== NCU06099, Eukaryotic translation initiation factor 2A in Neurospora crassa [Q7S5I8] ==

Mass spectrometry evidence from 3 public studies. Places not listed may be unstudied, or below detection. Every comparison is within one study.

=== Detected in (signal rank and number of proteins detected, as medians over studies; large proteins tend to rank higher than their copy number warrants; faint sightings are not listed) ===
cultured cells — rank 400 of 3200 (2 studies, 270 to 530)
mycelium — rank 460 of 3600 (1 study)
conidia — rank 730 of 3600 (1 study)